**SAUSA300_0987 (Cytochrome D ubiquinol oxidase, subunit II) in Staphylococcus aureus**

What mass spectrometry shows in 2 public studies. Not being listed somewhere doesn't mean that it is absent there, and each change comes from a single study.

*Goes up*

* 6 µM L15 (5 h) vs DMSO — Staphylococcus aureus USA300 Lac (JE2) cells — 1.6× (n=4)

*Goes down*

* 16 h vs 3 h of growth — cells of Staphylococcus aureus USA300 LAC grown in TSB — 2.5× (n=4)

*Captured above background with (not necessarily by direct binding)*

* 3 µM L15 probe vs DMSO — Staphylococcus aureus USA300 Lac (JE2) cells, UV-irradiated, biotin-clicked and streptavidin-enriched — 7.4× (n=4)
* 6 µM L15 probe vs DMSO — Staphylococcus aureus USA300 Lac (JE2) cells, UV-irradiated, biotin-clicked and streptavidin-enriched — 9.8× (n=4)